NOL11 (Nucleolar protein 11), Gallus gallus

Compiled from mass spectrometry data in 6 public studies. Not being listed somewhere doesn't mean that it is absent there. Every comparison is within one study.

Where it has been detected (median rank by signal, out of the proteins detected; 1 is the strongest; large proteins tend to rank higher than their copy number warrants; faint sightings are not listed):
• DT40 cells [rank 1300 of 5100 (2 studies, 1200 to 1400)]
• bursa of Fabricius (Gallus gallus with Reticuloendotheliosis virus) [rank 1500 of 5600 (1 study)]
• midbrain [rank 1700 of 5800 (1 study)]
• chondrogenic micromass culture [rank 2200 of 5900 (1 study)]

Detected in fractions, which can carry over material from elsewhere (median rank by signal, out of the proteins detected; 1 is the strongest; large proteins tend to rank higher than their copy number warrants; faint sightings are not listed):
• cultured cells, chromosome scaffold [rank 34 of 300 (1 study)]
• DT40 cells, chromatin [rank 1400 of 5700 (1 study)]

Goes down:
• day 15 vs day 1 of chondrogenic culture — chondrogenic micromass cultures from chicken embryonic limb bud chondroprogenitor cells — 2× (n=3)
• day 6 vs day 1 of chondrogenic culture — chondrogenic micromass cultures from chicken embryonic limb bud chondroprogenitor cells — 2.3× (n=3)